TUBGCP2 Gamma-tubulin complex component in Chlorocebus sabaeus

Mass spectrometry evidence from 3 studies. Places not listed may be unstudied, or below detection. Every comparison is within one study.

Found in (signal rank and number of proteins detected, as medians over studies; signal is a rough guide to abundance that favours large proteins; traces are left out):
Vero E6 cells (Chlorocebus sabaeus with Severe acute respiratory syndrome coronavirus 2) — #1900 of 4300 (2 studies, 1400 to 2300)
Vero E6 cells — #2100 of 4000 (1 study)
COS-7 cells — #3100 of 7900 (1 study)